Toxoplasma gondii TGGT1_219850 proline--tRNA ligase

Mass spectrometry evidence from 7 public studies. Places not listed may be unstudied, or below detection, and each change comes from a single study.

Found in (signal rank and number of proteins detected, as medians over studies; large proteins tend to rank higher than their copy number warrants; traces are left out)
tachyzoites	no. 65 of 4400 (3 studies, 43 to 140)
cultured cells	no. 55 of 2600 (1 study)

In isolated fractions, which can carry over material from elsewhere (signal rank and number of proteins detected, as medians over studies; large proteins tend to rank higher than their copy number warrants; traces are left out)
tachyzoites, exosomes	no. 22 of 320 (1 study)
tachyzoites, secreted proteins	no. 160 of 610 (1 study)
tachyzoites, cytoskeleton	no. 220 of 980 (1 study)

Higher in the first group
Toxoplasma gondii infection vs uninfected [cultured human cells]: quantified only in infected (n=6)